Title: SELP (P-selectin) in Bos taurus [P42201]

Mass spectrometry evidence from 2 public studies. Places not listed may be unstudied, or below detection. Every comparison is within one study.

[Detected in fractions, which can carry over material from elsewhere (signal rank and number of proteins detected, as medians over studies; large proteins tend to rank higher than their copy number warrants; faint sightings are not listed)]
• fetal bovine serum, small extracellular vesicles; no. 200 of 800 (1 study)
• blood serum, filter-retained particles; no. 230 of 1100 (1 study)

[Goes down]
• small extracellular vesicles isolated by ultracentrifugation from foetal bovine serum | heat inactivation after EV depletion vs no heat inactivation | 3.6x (n=3)
• small extracellular vesicles isolated by ultracentrifugation from foetal bovine serum | heat inactivation after EV depletion vs heat inactivation before EV depletion | 5x (n=3)